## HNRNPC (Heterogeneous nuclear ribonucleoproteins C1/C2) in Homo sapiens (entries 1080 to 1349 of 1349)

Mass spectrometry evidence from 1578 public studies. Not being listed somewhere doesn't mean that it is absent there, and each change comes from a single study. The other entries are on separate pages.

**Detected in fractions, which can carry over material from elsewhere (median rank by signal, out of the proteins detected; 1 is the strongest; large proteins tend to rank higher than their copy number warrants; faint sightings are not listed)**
  PLB-985 cells, extracellular vesicles [#290 of 1500 (1 study)]
  neutrophils, neutrophil extracellular traps [#190 of 640 (1 study)]
  umbilical vein endothelial cells, mitochondria [#410 of 2900 (1 study)]
  KOPN-8 cells, cell surface [#360 of 2100 (1 study)]
  HEK293T cells, lysosomes [#400 of 2700 (1 study)]
  1411H cells, culture medium [#240 of 990 (1 study)]
  PLB-985 cells, extracellular vesicles (Homo sapiens with Aspergillus fumigatus) [#300 of 1500 (1 study)]
  hippocampus, lysis buffer extract [#520 of 4300 (1 study)]
  HIPEC cells, extracellular vesicles (Homo sapiens with Human betaherpesvirus 5) [#380 of 2300 (1 study)]
  RKO cells, culture medium [#380 of 2200 (1 study)]
  HaCaT cells, culture medium [#270 of 1100 (1 study)]
  appendix, lysosome-enriched fraction [#380 of 2100 (1 study)]
  hippocampus, extracellular vesicles [#240 of 870 (1 study)]
  SW1573 cells, culture medium [#260 of 970 (1 study)]
  cingulate gyrus, sarkosyl-insoluble fraction [#280 of 1100 (1 study)]
  MDA-MB-231 cells, cytosol [#550 of 4200 (1 study)]
  iPSC-derived cortical neurons, insoluble fraction [#480 of 3200 (1 study)]
  MDA-MB-468 cells, culture medium [#420 of 2400 (1 study)]
  lung adenocarcinoma cell lines, membranes [#400 of 2200 (1 study)]
  K562 cells, mitochondria soluble fraction [#410 of 2200 (1 study)]
  ASC52telo cells, extracellular vesicles [#530 of 3700 (1 study)]
  HS-5 cells, culture medium [#390 of 1900 (1 study)]
  A431 cells, culture medium [#300 of 1100 (1 study)]
  SK-N-BE(2)-C cells, plasma membrane [#630 of 4900 (1 study)]
  RPMI 8226 cells, cell surface [#500 of 2900 (2 studies, 410 to 580)]
  glioblastoma cells, culture medium [#450 of 2400 (1 study)]
  HEK293 cells, mitochondria [#500 of 2900 (5 studies, 150 to 740)]
  HEK293F cells, cytoplasm [#720 of 5700 (1 study)]
  HIPEC cells, extracellular vesicles [#450 of 2200 (1 study)]
  glomerulus, extracellular matrix-enriched fraction [#320 of 1100 (1 study)]
  brain, sarkosyl-insoluble fraction [#490 of 2500 (1 study)]
  TOM-1 cells, cell surface [#470 of 2300 (1 study)]
  fibroblasts, culture medium [#410 of 1700 (1 study)]
  breast fibroblasts, extracellular vesicles [#430 of 1900 (1 study)]
  fibroblasts, organelles [#820 of 6700 (1 study)]
  skin, cellular extract [#390 of 1500 (1 study)]
  bronchoalveolar lavage fluid, depleted of abundant proteins [#420 of 1700 (1 study)]
  LNCaP cells, extracellular vesicles [#640 of 3800 (1 study)]
  A549 cells, early endosomes (Homo sapiens with Influenza A virus) [#950 of 7400 (1 study)]
  PANC-1 cells, extracellular vesicles [#560 of 2500 (1 study)]
  cerebral cortex, sarkosyl-insoluble fraction [#480 of 1800 (1 study)]
  fetal cortex cerebroids, insoluble extracellular matrix fraction [#560 of 2500 (1 study)]
  A549 cells, late endosomes (Homo sapiens with Influenza A virus) [#960 of 7200 (1 study)]
  primary NK cells, extracellular vesicles [#470 of 1700 (1 study)]
  myeloma plasma cells, cell surface [#510 of 2000 (1 study)]
  liver, RIPA-insoluble fraction [#450 of 1600 (1 study)]
  substantia nigra, neuromelanin granules [#480 of 1800 (1 study)]
  Caco-2 cells, membranes [#590 of 2600 (1 study)]
  induced pluripotent stem cells, mitochondria-enriched membranes [#670 of 3300 (1 study)]
  bone marrow mesenchymal stromal cells, culture medium [#510 of 1900 (1 study)]
  BEAS-2B cells, cytoplasm [#720 of 3800 (1 study)]
  stem cells from human exfoliated deciduous teeth, culture medium [#560 of 2100 (1 study)]
  liver, microsomes [#760 of 3800 (1 study)]
  K562 cells, mitochondria insoluble fraction [#670 of 2700 (1 study)]
  PC-3 cells, extracellular vesicles [#830 of 3600 (1 study)]
  angular gyrus, Sarkosyl-soluble fraction [#880 of 4000 (1 study)]
  fibroblasts, organelles (Homo sapiens with Murine respirovirus) [#1200 of 6700 (1 study)]
  retinal pigment epithelium, mitochondria-enriched fraction [#960 of 4100 (1 study)]
  neuroblastoma xenograft, plasma membrane [#1100 of 4300 (1 study)]
  iPSC-derived astrocytes, extracellular vesicles [#1000 of 3600 (1 study)]
  SK-N-AS cells, plasma membrane [#1100 of 4400 (1 study)]

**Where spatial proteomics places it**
  nucleus [NCI-H1568 cells, NCI-H1975 cells, NCI-H2009 cells, NCI-H727 cells, Flp-In 293 cells, U2OS cells, liver, HEK293 cells, SGBS preadipocytes, THP-1 cells, iNeurons, HCT116 cells]

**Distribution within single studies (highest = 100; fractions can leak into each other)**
  bone cancer cell lines 100, endometrium cancer cell lines 93, autonomic ganglia cancer cell lines 87, urinary tract cancer cells 81, down to thyroid cancer cells 38
  HBMEC/ciB cells crude membranes 100, hCMEC/D3 cells crude membranes 88, HBMEC/ciB cells plasma membrane 57, hCMEC/D3 cells plasma membrane 36
  embryoid bodies 100, embryonic stem cells 96, foreskin fibroblasts 55
  embryonic stem cells 100, embryoid bodies 98, foreskin fibroblasts 55
  RS4;11 cells cell surface 100, BV-173 cells cell surface 69, SUP-B15 cells cell surface 63, EBV B lymphoblastoid cells cell surface 58, down to TOM-1 cells cell surface 36
  dermis 100, subcutis 87, stratum corneum 33, epidermis 15
  RPMI-7951 cells 100, A375 cells 91, SH-4 cells 69, G-361 cells 67, down to SK-MEL-3 cells 38
  MIA PaCa-2 cells 100, PL45 cells 84, AsPC-1 cells 76, Hs 766T cells 46
  embryonic stem cells 100, 2102Ep cells 85, foreskin fibroblasts 40
  cerebral cortex 100, medial ganglionic eminence 86, lateral ganglionic eminence 85, striatum 77, down to spinal cord 33
  PNT2 cells membranes 100, SK-BR-3 cells membranes 76, Caco-2 cells membranes 32
  induced pluripotent stem cells 100, iPSC-derived endothelial cells 23, HUVEC 17
  stromal vascular fraction 100, white adipose tissue 38, adipocytes 34
  K562 cells 100, MCF7 cells 68, Jurkat cells 62, SK-MEL-147 cells 60, down to SK-MEL-2 cells 42
  pancreatic cancer cell lines culture medium 100, lung cancer cell lines culture medium 87, colorectal cancer cell lines culture medium 86, cancer-associated fibroblasts culture medium 51
  SW1990 cells 100, Panc 10.05 cells 95, PANC-1 cells 68, HPAC cells 49, down to AsPC-1 cells 36
  gastric tumor tissue immune cells 100, gastric tumor tissue 59, gastric tumor stroma 40
  fractions of neural stem cells: nucleus 100, whole 13, cytosol 13
  fractions of HEK293T cells: microsomes 100, REEP5-positive ER membrane vesicles 44, whole 28
  fractions of MDA-MB-231 cells: small extracellular vesicles 100, large extracellular vesicles 91, blebbisomes 50, motile vesicles 20

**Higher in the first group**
  vemurafenib (24 h) vs untreated — human A375 melanoma cells — 1.6x (n=3)
  HIV-1 and SARS-CoV-2 co-infection vs mock — primary human brain astrocytes cultured from healthy cortical tissue — 1.4x (n=3)
  7 days storage vs immediate processing, citrate tube — large extracellular vesicles isolated from blood plasma of healthy adults — quantified only in Citrate 7 d (n=3)
  COVID-19 patients vs healthy controls — high-abundance-protein-depleted serum from adult humans — 1.8x (n=7)
  50 µM morphine (24 h) vs untreated — extracellular vesicles released by primary human brain microvascular endothelial cells grown in culture — 1.8x (n=3)
  100 µM morphine (24 h) vs untreated — extracellular vesicles released by primary human brain microvascular endothelial cells grown in culture — 1.7x (n=3)
  cysteine vs untreated — human cultured cells — 1.7x (n=3)
  eosinophilic esophagitis vs healthy control — esophageal epithelial biopsies from adults — 1.5x (n=10)
  IFNα2a vs untreated, in USP18 knockout — human HAP1 cells — 1.8x (n=3)
  GTPBP8 knockout vs wild type — mitochondria isolated from human HEK293 cells — 2.2x (n=3)
  abasic-modified miR-34a vs negative control siRNA — human HEK293T cells — 1.4x (n=5)
  MLN4924 vs DMSO in complete medium — human HEK293T cells — 1.5x (n=4)
  middle-dose deoxynivalenol vs DMSO vehicle — differentiated human HepaRG hepatocyte-like cells — 2.2x (n=4)
  MERS-CoV infection (24 h) vs mock — human Huh7 hepatoma cells — 1.4x (n=3)
  poliovirus (3 h) vs mock — polysomes isolated from human Huh7 cells — 4.8x (n=3)
  poliovirus (4 h) vs mock — polysomes isolated from human Huh7 cells — 13x (n=3)
  induced hepatocytes vs iPSCs, both control — induced hepatocytes differentiated from human iPSCs in culture vs human induced pluripotent stem cells — 3.7x (n=5)
  iPSC 201B7 vs parental dermal fibroblasts — human induced pluripotent stem cells 201B7 vs human dermal fibroblasts HDF1388 in culture — 1.8x (n=3)
  aneurysm tissue without thrombus vs control aorta — infrarenal abdominal aorta tissue from human adults — 2.3x (n=5)
  JC polyomavirus infection (day 14) vs mock infection — small extracellular vesicles from the supernatant of human iPSC-derived astrocytes — 4.7x (n=4)
  JC polyomavirus infection (day 21) vs mock infection — small extracellular vesicles from the supernatant of human iPSC-derived astrocytes — 5.5x (n=4)
  JC polyomavirus infection (day 28) vs mock infection — small extracellular vesicles from the supernatant of human iPSC-derived astrocytes — 7.6x (n=4)
  day 7 of differentiation vs day 0 iPSCs — human Ff-I01 iPSCs differentiated into hepatocyte-like cells in 2D culture — 1.6x (n=3)
  day 11 of differentiation vs day 0 iPSCs — human Ff-I01 iPSCs differentiated into hepatocyte-like cells in 2D culture — 1.4x (n=3)
  polyomavirus BK nephropathy vs stable graft function control — formalin-fixed paraffin-embedded kidney transplant biopsies from patients — 2.3x (n=5, technical repeats)
  lymphocyte-rich hepatocellular carcinoma vs adjacent normal tissue — formalin-fixed paraffin-embedded liver tissue from patients with hepatocellular carcinoma — 1.7x (n=13)
  lung adenocarcinoma vs matched adjacent normal lung — surgically resected lung tissue from lung adenocarcinoma patients — 2.7x (n=22)
  acinar cell carcinoma vs normal — formalin-fixed paraffin-embedded pancreas tissue from people — 1.8x (n=9)
  pancreatoblastoma vs normal — formalin-fixed paraffin-embedded pancreas tissue from people — 2.3x (n=9)
  crenolanib vs PDGFB — conditioned medium of human pancreatic stellate cells — 1.5x (n=3)
  5 uM brequinar (24 h) vs DMSO — human PaTu-8988T pancreatic cancer cells — 1.5x (n=3)
  rosiglitazone vs DMSO (4 days) — in vitro differentiated human SGBS adipocytes — 1.8x (n=4)
  rosiglitazone vs DMSO (8 days) — in vitro differentiated human SGBS adipocytes — 2.1x (n=3)
  10 µM TBBPA vs DMSO (8 days) — in vitro differentiated human SGBS adipocytes — 3.4x (n=4)
  10 µM TBBPS vs DMSO (8 days) — in vitro differentiated human SGBS adipocytes — 2x (n=4)
  10 µM TCBPS vs DMSO (8 days) — in vitro differentiated human SGBS adipocytes — 1.9x (n=4)
  synovial sarcoma vs undifferentiated pleomorphic sarcoma — formalin-fixed paraffin-embedded soft tissue sarcoma tumours from patients — 2.4x (n=8)
  sham-irradiated cultures at 7 days vs 1 day — 3D aggregates of human embryonic stem cell-derived cardiomyocytes (H9 line), 60 days old — 2.8x (n=5)
  chronic vs acute stimulation at day 8 — in vitro stimulated primary human T cells — 2.1x (n=3)
  TNF plus Smac mimetic plus IDN-6556 (7 h) vs untreated — culture supernatant of human U937 cells — 1.6x (n=4)

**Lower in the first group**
  22Rv1 prostate cancer cells vs benign RWPE-1 cells, both in MEM — human 22Rv1 prostate cancer cells vs human RWPE-1 benign prostate epithelial cells — 2.1x (n=3)
  actinomycin D + nutlin-3a vs untreated — human A549 lung carcinoma cells (lysate) — 1.8x (n=3)
  term vs second trimester gestation — extracellular vesicles isolated from human amniotic fluid — 2.6x (n=6)
  osteogenic induction for 14 days vs growth medium (day 0), mock control cells — human ASC/TERT1 adipose-derived mesenchymal stem cells carrying an empty vector — 1.5x (n=3)
  EBV infection (14 days) vs uninfected — primary B cells isolated from human peripheral blood and cultured — 1.3x (n=3)
  EBV infection (28 days) vs uninfected — primary B cells isolated from human peripheral blood and cultured — 1.4x (n=3)
  SARS-CoV-2 infection (24 h) vs mock — human Calu-3 cells — 1.3x (n=3)
  TWS119 (7 µmol/L) vs DMSO — chronically stimulated human primary CD8+ T cells expanded in culture — 1.5x (n=3)
  cortical organoids (BrainPhys medium) vs undifferentiated iPSCs — 10-week cortical organoids differentiated from human induced pluripotent stem cells vs human induced pluripotent stem cells (UCLiOO017-A-1 line) — 1.9x (n=3)
  60 days of differentiation vs undifferentiated stem cells — human neocortex-derived neuroepithelial stem cell cultures — 1.6x (n=3)
  POMGNT1 knockout vs wild type — human HEK293T cells — 3.2x (n=5)
  LYSET knockout vs wild type — lysosomes purified from human HEK293T cells — 2.4x (n=3)
  14 days on 2D polystyrene vs day 0 — CD34-positive hematopoietic stem cells from mobilized peripheral blood of healthy donors, expanded in vitro — 1.7x (n=4)
  14 days on 3D PDMS scaffolds vs day 0 — CD34-positive hematopoietic stem cells from mobilized peripheral blood of healthy donors, expanded in vitro — 1.9x (n=4)
  ionizing radiation-induced senescence vs proliferating cells — human hTERT RPE-1 retinal pigment epithelial cells — 2.3x (n=4)
  Ngn2-induced neurons (18 days) vs hiPSCs — human hiPSC-derived Ngn2-induced neurons vs human hiPSCs — 3.3x (n=2)
  day 1 vs day 0 of neuronal differentiation — H9 human embryonic stem cells differentiating into induced neurons by NGN2 induction — 1.3x (n=2)
  day 2 vs day 0 of neuronal differentiation — H9 human embryonic stem cells differentiating into induced neurons by NGN2 induction — 1.5x (n=2)
  day 4 vs day 0 of neuronal differentiation — H9 human embryonic stem cells differentiating into induced neurons by NGN2 induction — 1.3x (n=2)
  day 6 vs day 0 of neuronal differentiation — H9 human embryonic stem cells differentiating into induced neurons by NGN2 induction — 1.3x (n=2); this study has 3 more such comparisons
  day 40 neurons vs undifferentiated iPSCs — human iPSC-derived NGN2-induced glial-free excitatory neurons (igNeurons) differentiated from iPSCs — 1.7x (n=3)
  day 7 of neuronal induction vs undifferentiated iPSCs — human iPSC-derived cells carrying doxycycline-inducible NGN2, cultured feeder-free — 1.7x (n=3)
  day 14 of neuronal induction vs undifferentiated iPSCs — human iPSC-derived cells carrying doxycycline-inducible NGN2, cultured feeder-free — 1.7x (n=3)
  day 60 vs day 5 of maturation, wild type — human iPSC-derived cardiomyocytes — 2.6x (n=3)
  day 60 vs day 5 of maturation, cTnC D65A mutant — human iPSC-derived cardiomyocytes — 2.8x (n=3)
  iPSC-derived endothelial cells (day 21) vs undifferentiated iPSCs — human iPSC-derived endothelial cells vs human induced pluripotent stem cells — 3.6x (n=3)
  day 28 of neuronal differentiation vs undifferentiated iPSCs — human KOLF2.1J iPSCs differentiated into neurons in culture — 1.6x (n=5)
  day 21 of differentiation vs day 0 iPSCs — human Ff-I01 iPSCs differentiated into hepatocyte-like cells in 2D culture — 1.6x (n=3)
  heat shock (3 h recovery) vs mock shock — NP-40-soluble proteins of human K562 cells — 1.4x (n=3)
  MYLIP knockdown vs non-targeting control — lysosomes isolated by Lyso-IP from human K562 CRISPRi cells (total lysosomal extract) — 1.7x (n=3)
  ATP6V1E1 knockdown vs non-targeting control — lysosomes isolated by Lyso-IP from human K562 CRISPRi cells (total lysosomal extract) — 2.5x (n=3)
  imatinib-resistant ImR vs parental K562, both drug-free — human K562 chronic myeloid leukemia cells and their imatinib-resistant derivative ImR — 1.4x (n=4)
  differentiation day 4 (96 h) vs proliferating myoblasts (day -1) — immortalized human KM155C25 skeletal muscle satellite cells — 1.4x (n=3)
  CL1-5 cell line vs CL1-0 cell line — membrane proteins from human lung adenocarcinoma cell lines — 5.1x (n=3)
  palbociclib (7 days) vs DMSO, in serum-containing medium — human MDA-MB-231 breast cancer cells — 1.8x (n=2)
  palbociclib (7 days) vs DMSO, serum-free medium for the last 24 h — human MDA-MB-231 breast cancer cells — 1.6x (n=3)
  formalin-fixed paraffin-embedded vs fresh frozen preservation — WHO grade I meningioma tumour tissue from patients — 1.5x (n=8)
  differentiation time point 10 vs time point 1 — human iPSC-derived patterned motor neurons — 2x (n=2)
  differentiation medium vs proliferation medium — immortalized human skeletal muscle cells (7304.1 line) in differentiation medium vs immortalized human skeletal muscle cells (7304.1 line) in proliferation medium — 1.8x (n=3)
  5 uM brequinar (24 h) vs DMSO — human PaTu-8902 pancreatic cancer cells — 1.4x (n=3)
  PC3 prostate cancer cells vs benign RWPE-1 cells, both in MEM — human PC3 prostate cancer cells vs human RWPE-1 benign prostate epithelial cells — 2.3x (n=3)
  day 18 vs day 0 of neuronal induction, 2D culture — human ReNcell neural stem cells differentiated into neurons — 1.5x (n=2)
  6 h recovery vs no recovery after 1.75 mM formaldehyde, wild type — DNA-cross-linked proteins purified (PxP) from human RPE1 cells — 6.7x (n=3)
  6 h recovery vs no recovery after 1.75 mM formaldehyde, CSB knockout — DNA-cross-linked proteins purified (PxP) from human RPE1 cells — 9.6x (n=3)
  10 µM TBBPA vs DMSO (4 days) — in vitro differentiated human SGBS adipocytes — 1.6x (n=4)
  2 days after wounding vs 1 day after wounding — full-thickness skin biopsies from leg wounds of healthy older adults — 1.5x (n=14)
  TNF plus cycloheximide (4 h) vs before treatment — culture supernatant of human THP-1 cells — 2x (n=4)
  stage T1 grade 2-3 vs stage Ta grade 1 tumours — urothelial bladder cancer tissue from patients — 2.1x (n=6)
  stage T2-T3 grade 3 vs stage Ta grade 1 tumours — urothelial bladder cancer tissue from patients — 2.5x (n=6)
  severe obesity vs non-obese controls — visceral abdominal adipose tissue of adults — 1.7x (n=16)
  aging vs control — human WI-38 fibroblast cells — 2.2x

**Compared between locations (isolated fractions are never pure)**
  embryonal carcinoma cells vs foreskin fibroblasts — Homo sapiens — 2.1x higher (n=3)
  primary adipocytes vs stromal vascular fraction — Homo sapiens — 2.8x lower (n=7)
  CAF secretome vs colorectal cancer cell secretome — Homo sapiens culture medium — 1.7x lower (n=9)
  nucleus vs cytosol, resting cells — Homo sapiens CD4+ T cells — 3.6x higher (n=3)
  isolated cerebral vessels vs bulk cortical tissue — cortical brain tissue of healthy adult humans — 3.7x higher (n=4)
  nucleus vs cytoplasm in mock-infected cells — Homo sapiens cultured cells — 130x higher (n=4)
  cultured fibroblasts vs cultured keratinocytes — Homo sapiens — 3.4x higher (n=5)
  exomeres vs extracellular vesicle pellet, 2D culture — conditioned medium of human DiFi colorectal cancer cells — 3.9x higher (n=3)
  supermeres vs extracellular vesicle pellet, 2D culture — conditioned medium of human DiFi colorectal cancer cells — 5.1x higher (n=3)
  non-vesicular fraction vs small EVs — conditioned medium of human DiFi colorectal cancer cells grown in a 3D hollow-fiber bioreactor — quantified only in Non-vesicular (n=4)
  embryonic stem cells vs foreskin fibroblasts — Homo sapiens — 2.5x higher (n=3)
  fibroblastic foci vs IPF alveoli — laser-capture microdissected formalin-fixed lung tissue from humans — 1.8x lower (n=12)
  foreskin fibroblasts vs H9 embryonic stem cells — Homo sapiens — 1.7x lower (n=3)
  foreskin fibroblasts vs HS980 embryonic stem cells — Homo sapiens — 1.8x lower (n=3)
  nuclear vs cytoplasmic fraction, mock-infected — Homo sapiens foreskin fibroblasts — 410x higher (n=3)
  yellow vs red HAVOC partition — FFPE IDH-wild-type glioblastoma tissue sections — 1.7x lower (n=3)
  plasma membrane vs crude membrane in hCMEC/D3 cells — Homo sapiens hCMEC/D3 cells — 2.5x lower (n=3)
  nuclear fraction vs cytoplasmic fraction — Homo sapiens HEK293F cells — 59x higher (n=4)
  microsomes vs cell lysate — human HEK293T cells expressing cleavable epitope-tagged REEP5 — 3.4x higher (n=3)
  microsomes vs cell lysate — human HEK293T cells expressing cleavable epitope-tagged SEC61b — 3.3x higher (n=3)
  HT-29 cells vs iPSCs — Homo sapiens — 1.3x lower (n=3)
  HUVECs vs iPSCs — Homo sapiens — 4.5x lower (n=3)
  neurites vs somata, wild-type ZNF804A — Homo sapiens iPSC-derived cortical neurons — 2.7x lower (n=5)
  30,000 g pellet vs 10,000 g pellet — extracellular vesicles from conditioned medium of human Jurkat cells — 1.6x lower (n=3)
  CD44-negative GLAST-negative oligodendrocyte-like cells vs CD44-positive GLAST-positive astrocyte-like cells — sorted cells of the IDH1-mutant astrocytoma-derived line LGG275 after growth factor withdrawal — 1.6x higher (n=3)
  MoVes vs small EVs — extracellular vesicles from human MDA-MB-231 breast cancer cells — 4.8x lower (n=3)
  nucleus vs whole cell input — human neural stem cells — 6.8x higher (n=4)
  nucleus vs cytosol — human neural stem cells — 7.4x higher (n=4)
  ductal organoids vs exocrine tissue — Homo sapiens — 2.8x higher (n=2)
  stroma vs tumor epithelium — Homo sapiens — 2x lower (n=15)
  skull vs pelvis — Homo sapiens — 1.6x higher (n=15)
  spinal cord vs cerebral cortex — formalin-fixed paraffin-embedded mid-gestation human fetal brain tissue (14-16 gestational weeks) — 2.6x lower (n=6)
  small extracellular vesicles vs cell lysate — human SW480 colorectal cancer cells — 44x lower (n=3)
  large extracellular vesicles vs cell lysate — human SW480 colorectal cancer cells — 87x lower (n=3)
  small membrane-bound remnants vs cell lysate — human SW480 colorectal cancer cells — 7.3x lower (n=3)
  small membrane-bound remnants vs cell lysate — human SW620 colorectal cancer cells — 6.4x lower (n=3)
  extracellular vesicles vs whole cell lysate — Homo sapiens trophectoderm stem cells — 46x lower (n=6)
  whole adipose tissue vs stromal vascular fraction — Homo sapiens — 2.6x lower (n=7)

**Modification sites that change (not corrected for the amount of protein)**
  K157 acetylation (P07910): MS-275 (3 µM, 6 h) vs untreated — human HAP1 cells — 1.5x higher (n=3)
  K157 acetylation (P07910): MS-275 (3 µM, 24 h) vs untreated — human HAP1 cells — 2.4x higher (n=3)
  K157 acetylation (P07910): HDAC3 knockout with catalytically inactive HDAC3 vs wild type — human HAP1 cells — 1.4x higher (n=3)
  S115 phosphorylation (P07910): EGF 5 nM (10 min) vs unstimulated in TAMR cells — human MCF7 breast cancer cells — 28x higher (n=3)
  S121 phosphorylation (P07910): overnight delay vs direct processing, both snap-frozen — mononuclear cells from acute myeloid leukemia patient blood, snap-frozen — 4.8x higher (n=2)
  S138 phosphorylation (P07910): 10% serum (10 min) vs untreated — human ML-1 cells — 65x higher (n=4)
  S138 phosphorylation (P07910): okadaic acid vs untreated — human retinal pigment epithelial cells — 1.8x higher (n=3)
  S138 phosphorylation (P07910): hypertonic shock for 5 min vs untreated control — human WTC11 induced pluripotent stem cells in pluripotency medium — 26x higher (n=4)
  S162 phosphorylation (P07910): MRTX1257 (24 h) vs DMSO — human NCI-H358 lung cancer cells — 1.5x lower (n=4)
  S162 phosphorylation (P07910): 4 days vs 0 min of differentiation — human pluripotent stem cells differentiating into cerebral organoids — 1.5x lower (n=4)
  S162 phosphorylation (P07910): 8 days vs 0 min of differentiation — human pluripotent stem cells differentiating into cerebral organoids — 1.4x lower (n=4)
  S166 phosphorylation (P07910): vvDD-IL2 vaccinia virus infection vs mock — human PANC-1 pancreatic carcinoma cells — 1.7x higher (n=4)
  S171 phosphorylation (P07910): vvDD-IL2 vaccinia virus infection vs mock — human PANC-1 pancreatic carcinoma cells — 1.8x higher (n=4)
  S182 phosphorylation (P07910): doxycycline-induced KRAS G12D vs vehicle — human iPSC-derived alveolar epithelial type 2 cells carrying doxycycline-inducible KRAS G12D — 1.5x lower (n=4)
  S182 phosphorylation (P07910): 8 days vs 0 min of differentiation — human pluripotent stem cells differentiating into cerebral organoids — 1.9x higher (n=4)
  S233 phosphorylation (P07910): cardiac progenitor cell EVs (30 min) vs PBS — human HMEC-1 microvascular endothelial cells — 1.7x higher (n=3)
  S233 phosphorylation (P07910): okadaic acid vs untreated — human retinal pigment epithelial cells — 1.3x lower (n=3)
  S233 phosphorylation (P07910): 2 µM rosiglitazone vs solvent control — differentiated human SGBS adipocytes at day 12 — 29x lower (n=4)
  S233 phosphorylation (P07910): differentiated adipocytes (solvent) vs preadipocytes — differentiated human SGBS adipocytes at day 12 vs human SGBS preadipocytes — 6.2x higher (n=4)
  S238 phosphorylation (P07910): CT45 siRNA vs control siRNA, carboplatin — human 59M ovarian cancer cells — 1.9x lower (n=4)
  S238 phosphorylation (P07910): activation for 6 h vs unstimulated — human Jurkat T cells — 1.9x lower (n=3)
  S238 phosphorylation (P07910): cisplatin for 24 h vs untreated, V5 control cells — human OVCAR5 ovarian cancer cells — 4.7x higher (n=4)
  S238 phosphorylation (P07910): LB-100 (4 µM, 12 h) vs untreated — human SW-480 colorectal adenocarcinoma cells — 2.9x lower (n=4)
  S238 phosphorylation (P07910): MRTX1257 (72 h) vs DMSO — human SW837 colorectal cancer cells — 1.9x higher (n=4)
  S239 phosphorylation (P07910): cisplatin for 24 h vs untreated, V5 control cells — human OVCAR5 ovarian cancer cells — quantified only in V5 untreated (n=4)
  S239 phosphorylation (P07910): vvDD-IL2 vaccinia virus infection vs mock — human PANC-1 pancreatic carcinoma cells — 1.4x higher (n=4)
  S239 phosphorylation (P07910): 4 days vs 0 min of differentiation — human pluripotent stem cells differentiating into cerebral organoids — 1.3x higher (n=4)
  S239 phosphorylation (P07910): 8 days vs 0 min of differentiation — human pluripotent stem cells differentiating into cerebral organoids — 1.3x higher (n=4)
  S240 phosphorylation (P07910): MRTX1257 (24 h) vs DMSO — human MIA PaCa-2 pancreatic cancer cells — 1.6x lower (n=4)
  S240 phosphorylation (P07910): vvDD-IL2 vaccinia virus infection vs mock — human PANC-1 pancreatic carcinoma cells — 1.3x higher (n=4)
  S240 phosphorylation (P07910): 4 days vs 0 min of differentiation — human pluripotent stem cells differentiating into cerebral organoids — 1.4x higher (n=4)
  S240 phosphorylation (P07910): 8 days vs 0 min of differentiation — human pluripotent stem cells differentiating into cerebral organoids — 1.4x higher (n=4)
  S241 phosphorylation (P07910): CT45 siRNA vs control siRNA, carboplatin — human 59M ovarian cancer cells — 1.6x lower (n=4)
  S241 phosphorylation (P07910): activation for 18 h vs unstimulated — human Jurkat T cells — 2.2x higher (n=3)
  S241 phosphorylation (P07910): DYRK1B-SFB overexpression (doxycycline, 36 h) vs DYRK1B control line — human RPE1 epithelial cells — 1.3x lower (n=2)
  S253 phosphorylation (P07910): FGF4 (1 h) vs untreated — human MCF-7 breast cancer cells — 2.4x lower (n=3)
  S253 phosphorylation (P07910): brigatinib (2.5 µM, 24 h) vs untreated — human OVCAR-8 ovarian cancer cells — 1.4x lower (n=3)
  S253 phosphorylation (P07910): DYRK1B-SFB overexpression (doxycycline, 36 h) vs DYRK1B control line — human RPE1 epithelial cells — 1.3x lower (n=2)
  S253 phosphorylation (P07910): 2 µM rosiglitazone vs solvent control — differentiated human SGBS adipocytes at day 12 — 7.6x higher (n=4)
  S253 phosphorylation (P07910): differentiated adipocytes (solvent) vs preadipocytes — differentiated human SGBS adipocytes at day 12 vs human SGBS preadipocytes — 15x lower (n=4)
  S260 phosphorylation (P07910): cardiac progenitor cell EVs (30 min) vs PBS — human HMEC-1 microvascular endothelial cells — 2.1x higher (n=3)
  S260 phosphorylation (P07910): calcium ionophore-derived EVs (30 min) vs PBS — human HMEC-1 microvascular endothelial cells — 1.9x higher (n=3)
  S260 phosphorylation (P07910): FGF4 (1 h) vs untreated — human MCF-7 breast cancer cells — 2.5x lower (n=3)
  S260 phosphorylation (P07910): okadaic acid vs untreated — human retinal pigment epithelial cells — 1.4x lower (n=3)
  S260 phosphorylation (P07910): 2 µM rosiglitazone vs solvent control — differentiated human SGBS adipocytes at day 12 — 7.9x higher (n=4)
  S260 phosphorylation (P07910): differentiated adipocytes (solvent) vs preadipocytes — differentiated human SGBS adipocytes at day 12 vs human SGBS preadipocytes — 14x lower (n=4)
  S260 phosphorylation (P07910): 4 days vs 0 min of differentiation — human pluripotent stem cells differentiating into cerebral organoids — 1.4x higher (n=4)
  S260 phosphorylation (P07910): LB-100 (4 µM, 12 h) vs untreated — human SW-480 colorectal adenocarcinoma cells — 2.1x lower (n=4)
  S299 phosphorylation (P07910): mavacamten vs DMSO control — human cardiac organoids derived from pluripotent stem cells in culture — 120x higher (n=4)
  S299 phosphorylation (P07910): nifedipine vs DMSO control — human cardiac organoids derived from pluripotent stem cells in culture — 120x higher (n=4)
  S299 phosphorylation (P07910): monkeypox virus infection (12 h) vs mock — human foreskin fibroblast HFF-1 cells — 270x higher (n=5)
  S299 phosphorylation (P07910): FGF4 (1 h) vs untreated — human MCF-7 breast cancer cells — 1.8x lower (n=3)
  S299 phosphorylation (P07910): DYRK1B-SFB overexpression (doxycycline, 36 h) vs DYRK1B control line — human RPE1 epithelial cells — 1.3x lower (n=2)
  S299 phosphorylation (P07910): 2 µM rosiglitazone vs solvent control — differentiated human SGBS adipocytes at day 12 — 3.9x higher (n=4)
  S299 phosphorylation (P07910): differentiated adipocytes (solvent) vs preadipocytes — differentiated human SGBS adipocytes at day 12 vs human SGBS preadipocytes — 15x lower (n=4)
  S306 phosphorylation (P07910): vvDD-IL2 vaccinia virus infection vs mock — human PANC-1 pancreatic carcinoma cells — 1.5x higher (n=4)
  T165 phosphorylation (P07910): vvDD-IL2 vaccinia virus infection vs mock — human PANC-1 pancreatic carcinoma cells — 2.7x higher (n=4)
  T247 phosphorylation (P07910): vvDD-IL2 vaccinia virus infection vs mock — human PANC-1 pancreatic carcinoma cells — 1.6x higher (n=4)
  Y137 tyrosine phosphorylation (P07910): CSK inhibitor (120 min) vs DMSO — human DOHH2 B-cell lymphoma cells — 1.7x lower (n=3)